# Fkbp2, peptidylprolyl isomerase, Cricetulus griseus

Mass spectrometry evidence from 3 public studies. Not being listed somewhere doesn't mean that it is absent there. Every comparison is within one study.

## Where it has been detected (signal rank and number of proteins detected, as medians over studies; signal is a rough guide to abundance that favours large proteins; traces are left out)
CHO-K1 cells	#1600 of 4400 (3 studies, 1200 to 2800)
CHO-K1GS cells	#1700 of 4700 (1 study)

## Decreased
stationary phase (168 h) vs exponential growth phase (96 h), in non-antibody-producing CHO-K1GS cells grown in shake-flask culture: 1.9-fold (n=4)